Title: Zea mays B6T8M9 (Mitochondrial prohibitin complex protein 2)

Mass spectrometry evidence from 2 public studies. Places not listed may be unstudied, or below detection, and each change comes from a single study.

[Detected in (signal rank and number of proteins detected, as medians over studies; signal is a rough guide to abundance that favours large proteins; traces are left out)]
root [rank 500 of 5200 (1 study)]
callus [rank 730 of 1100 (1 study)]

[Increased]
callus induced in culture from mature zygotic embryos of maize Tuxpeño VS-535 vs mature zygotic embryos of maize Tuxpeño VS-535 | callus induced from mature embryo (one month) vs mature embryo | 2.4× (n=3)